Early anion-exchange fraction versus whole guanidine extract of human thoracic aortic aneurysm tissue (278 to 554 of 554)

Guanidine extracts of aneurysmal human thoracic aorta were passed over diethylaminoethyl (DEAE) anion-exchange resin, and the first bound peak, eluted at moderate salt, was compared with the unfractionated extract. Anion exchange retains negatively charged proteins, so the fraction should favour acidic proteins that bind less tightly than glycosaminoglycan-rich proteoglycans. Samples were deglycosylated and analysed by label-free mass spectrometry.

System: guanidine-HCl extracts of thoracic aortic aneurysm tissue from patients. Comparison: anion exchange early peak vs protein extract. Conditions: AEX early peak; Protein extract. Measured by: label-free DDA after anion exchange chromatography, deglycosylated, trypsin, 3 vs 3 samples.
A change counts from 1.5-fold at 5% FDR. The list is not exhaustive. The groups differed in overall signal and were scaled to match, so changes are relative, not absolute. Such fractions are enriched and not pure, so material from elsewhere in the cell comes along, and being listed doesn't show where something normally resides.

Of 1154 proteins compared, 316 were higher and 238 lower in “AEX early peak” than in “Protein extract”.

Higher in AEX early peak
RNH1 | 6.2-fold
MYL12A | 6.2-fold
NXN | 6.1-fold
CANX | 6.1-fold
FTL | 6.1-fold
HNRNPF | 6-fold
GET3 | 5.9-fold
KRT19 | 5.9-fold
IPO5 | 5.9-fold
MEGF6 | 5.9-fold
SNCA | 5.8-fold
DBNL | 5.7-fold
BCAM | 5.7-fold
SPTA1 | 5.6-fold
PTGES3 | 5.6-fold
HGS | 5.5-fold
CD44 | 5.4-fold
SERPING1 | 5.4-fold
EIF5 | 5.3-fold
G3BP2 | 5.3-fold
HMGB2 | 5.3-fold
NSFL1C | 5.1-fold
TFG | 5.1-fold
EPS15L1 | 5.1-fold
GPC1 | 5.1-fold
SETD7 | 5-fold
EIF2S2 | 5-fold
NDRG2 | 4.9-fold
YWHAQ | 4.8-fold
YAP1 | 4.8-fold
LASP1 | 4.8-fold
CDH13 | 4.8-fold
HDLBP | 4.7-fold
EIF1AX/EIF1AY | 4.7-fold
PON1 | 4.6-fold
LTBP3 | 4.6-fold
KPNA4 | 4.6-fold
TXNL1 | 4.6-fold
DDX39B/DDX39A | 4.5-fold
HSPA5 | 4.5-fold
CPE | 4.5-fold
TOLLIP | 4.4-fold
ACTN4 | 4.4-fold
MYL9 | 4.4-fold
FN1 | 4.4-fold
LTBP1 | 4.4-fold
SPTAN1 | 4.4-fold
PSMD2 | 4.3-fold
PURA | 4.3-fold
HSPA4 | 4.2-fold
CCDC80 | 4.2-fold
EIF2S1 | 4.2-fold
AP1B1 | 4.2-fold
HSP90B1 | 4.2-fold
CKB | 4.2-fold
SCRN1 | 4.2-fold
CHMP3 | 4.1-fold
RAP1GDS1 | 4.1-fold
LTBP2 | 4.1-fold
UTRN | 4.1-fold
COPS2 | 4-fold
CAVIN2 | 4-fold
NAP1L4 | 4-fold
TTR | 4-fold
SNX1 | 4-fold
PRKAR2A | 4-fold
MATN2 | 3.9-fold
TMOD1 | 3.9-fold
GASK1B | 3.9-fold
DBN1 | 3.9-fold
EIF4G2 | 3.8-fold
KPNB1 | 3.8-fold
ETF1 | 3.8-fold
PPP1R7 | 3.8-fold
HYOU1 | 3.7-fold
WASL | 3.7-fold
ITIH2 | 3.7-fold
VTN | 3.7-fold
MYLK | 3.7-fold
ACTN1 | 3.7-fold
LGALS3BP | 3.7-fold
CNN3 | 3.7-fold
PRDX4 | 3.7-fold
KLC1 | 3.6-fold
MAP1B | 3.6-fold
PREP | 3.6-fold
EIF4B | 3.6-fold
MRC2 | 3.6-fold
CAVIN1 | 3.5-fold
PDE5A | 3.5-fold
Putative uncharacterized protein ENSP00000334305 (Q3C1V9) | 3.5-fold
LMNB2 | 3.4-fold
ILF2 | 3.3-fold
VIM | 3.3-fold
STK24 | 3.3-fold
PGRMC2 | 3.2-fold
ITIH1 | 3.2-fold
AP2B1 | 3.2-fold
USP5 | 3.1-fold
SPTB | 3.1-fold
DCTN1 | 3.1-fold
KNG1 | 3.1-fold
PPP2R1A | 3.1-fold
DYNC1I2 | 3.1-fold
EPB41L2 | 3.1-fold
CTNNA1 | 3.1-fold
NAPA | 3.1-fold
NHLRC2 | 3-fold
ITGA8 | 3-fold
ITM2B | 3-fold
PSMD1 | 3-fold
CLU | 3-fold
ITGAV | 2.9-fold
COPG1 | 2.9-fold
CAPN2 | 2.9-fold
SERPINE1 | 2.9-fold
FLII | 2.8-fold
SNX2 | 2.8-fold
SH3GL1 | 2.8-fold
CD109 | 2.7-fold
DCTN2 | 2.7-fold
CALD1 | 2.7-fold
NOTCH3 | 2.7-fold
YWHAG | 2.7-fold
RPSA/RPSA2 | 2.6-fold
DAG1 | 2.6-fold
MYL3/MYL1 | 2.5-fold
UBA2 | 2.5-fold
PACSIN3 | 2.5-fold
SRSF7 | 2.5-fold
MATR3 | 2.5-fold
C4A | 2.5-fold
CTPS1 | 2.5-fold
HSP90AA1 | 2.4-fold
SERPINB6 | 2.4-fold
PIP4K2A | 2.4-fold
CORO1B | 2.3-fold
HNRNPK | 2.3-fold
CLIC1 | 2.3-fold
PLTP | 2.3-fold
CPXM2 | 2.3-fold
KANK2 | 2.3-fold
DEFA1/DEFA3 | 2.3-fold
TLN2 | 2.2-fold
VPS35 | 2.2-fold
EML2 | 2.2-fold
YWHAH | 2.2-fold
GDI1 | 2.2-fold
C3 | 2.2-fold
ITGA7 | 2.2-fold
COL8A1 | 2.1-fold
CP | 2.1-fold
TPT1 | 2.1-fold
TGM2 | 2.1-fold
NID2 | 2.1-fold
CAMK2D | 2.1-fold
CCT8 | 2-fold
FLNA | 2-fold
SERPIND1 | 2-fold
C4B | 2-fold
MMP2 | 2-fold
C2 | 1.9-fold
EFEMP2 | 1.9-fold
ARHGAP1 | 1.9-fold
HRG | 1.9-fold
MCAM | 1.8-fold
HSP90AB1/HSP90AB3P | 1.8-fold
DES | 1.8-fold
FLNB | 1.8-fold
IQGAP1 | 1.8-fold
CAVIN3 | 1.8-fold
ACAN | 1.8-fold
DMD | 1.8-fold
EFEMP1 | 1.8-fold
FBLN2 | 1.8-fold
PGLYRP2 | 1.8-fold
PALLD | 1.7-fold
C4BPA | 1.7-fold
AEBP1 | 1.7-fold
AMBP | 1.7-fold
SOD3 | 1.7-fold
PLS3 | 1.6-fold
TUBA1B | 1.5-fold

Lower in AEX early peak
BGN | 3.1-fold
HINT1 | 3.1-fold
IGHV3-9/IGHV3-43D | 3.1-fold
HNRNPD | 2.9-fold
HADHA | 2.9-fold
PPIA | 2.9-fold
HNRNPU | 2.9-fold
C1QB | 2.8-fold
PPP2R2A/PPP2R2D | 2.8-fold
EDIL3 | 2.8-fold
C8B | 2.8-fold
ARPC5 | 2.7-fold
LAMA5 | 2.7-fold
CFB | 2.7-fold
HADHB | 2.7-fold
PRDX1 | 2.7-fold
SORBS2 | 2.7-fold
UCHL1 | 2.6-fold
PDLIM3 | 2.6-fold
UGP2 | 2.6-fold
PHGDH | 2.5-fold
C1QA | 2.5-fold
PFKM | 2.5-fold
CAV1 | 2.5-fold
PDHA1 | 2.5-fold
IGLV3-21 | 2.5-fold
ALB | 2.5-fold
HBB | 2.5-fold
HBG1 | 2.4-fold
PDCD6IP | 2.4-fold
HEBP2 | 2.4-fold
CCT3 | 2.4-fold
ANXA2/ANXA2P2 | 2.4-fold
RANBP2/PPIE | 2.4-fold
HNRNPA1/HNRNPA1L2 | 2.3-fold
H1-4/H1-2/H1-3 | 2.3-fold
IGKV2-28/IGKV2D-28/IGKV2D-40/… | 2.3-fold
HBD | 2.3-fold
ANXA11 | 2.3-fold
PRDX6 | 2.3-fold
CNN2 | 2.3-fold
ANXA4 | 2.3-fold
GANAB | 2.3-fold
LDB3 | 2.3-fold
PRDX2 | 2.2-fold
RPL14 | 2.2-fold
PSMD12 | 2.2-fold
VCL | 2.2-fold
AKR7A2 | 2.2-fold
SELENBP1 | 2.2-fold
MDH1 | 2.2-fold
LGALS1 | 2.2-fold
MTHFD1 | 2.2-fold
IGHM | 2.2-fold
DSTN | 2.2-fold
EHD4 | 2.1-fold
TXN | 2.1-fold
TPI1 | 2.1-fold
COL12A1 | 2.1-fold
APOA4 | 2.1-fold
CCT2 | 2.1-fold
COL15A1 | 2.1-fold
C5 | 2.1-fold
GRHPR | 2-fold
HNRNPA3 | 2-fold
HBA1 | 2-fold
PTGIS | 2-fold
ENO1 | 2-fold
COL18A1 | 2-fold
MSN | 2-fold
PCYOX1 | 2-fold
RAC1 | 1.9-fold
CAT | 1.9-fold
EIF4A2 | 1.9-fold
PYGB | 1.9-fold
SYNCRIP | 1.9-fold
GAPDH | 1.9-fold
ATP5F1A | 1.8-fold
SEPTIN11 | 1.8-fold
SERPINH1 | 1.8-fold
PGM1 | 1.8-fold
CLTC | 1.8-fold
PDLIM1 | 1.8-fold
LMNA | 1.8-fold
EEF1A1/EEF1A1P5 | 1.8-fold
ACTC1/ACTA1 | 1.7-fold
ARHGDIA | 1.7-fold
PGAM1/PGAM4 | 1.7-fold
ILK | 1.7-fold
IGHG2 | 1.7-fold
IGHG3 | 1.6-fold
GSN | 1.6-fold
MFGE8 | 1.6-fold
IGLC3/IGLC2/IGLC6 | 1.6-fold